# Plasmodium falciparum Inner centromere protein ARK-binding domain-containing protein (PF3D7_1328000) [A0A5K1K950]

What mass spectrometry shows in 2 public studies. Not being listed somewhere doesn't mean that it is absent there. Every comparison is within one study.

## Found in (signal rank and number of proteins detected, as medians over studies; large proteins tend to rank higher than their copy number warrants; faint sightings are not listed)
stage V gametocytes — no. 1100 of 2300 (1 study)
gametocytes — no. 1600 of 4300 (1 study)
cultured cells — no. 2500 of 4100 (1 study)

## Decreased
GID2 knockout vs wild type, in Plasmodium falciparum parasites in cultured human red blood cells, whole cell lysate: 2-fold (n=5)
GD1 knockout vs wild type, day 5, in Plasmodium falciparum gametocytes in cultured human red blood cells: 1.9-fold (n=5)
DPL deletion vs wild type, day 6, in Plasmodium falciparum IGP2 gametocytes in cultured human red blood cells: 2.7-fold (n=4)
DPL deletion vs wild type, day 9, in Plasmodium falciparum IGP2 gametocytes in cultured human red blood cells: 3.5-fold (n=4)
DPL deletion vs wild type, day 12, in Plasmodium falciparum IGP2 gametocytes in cultured human red blood cells: 6.7-fold (n=4)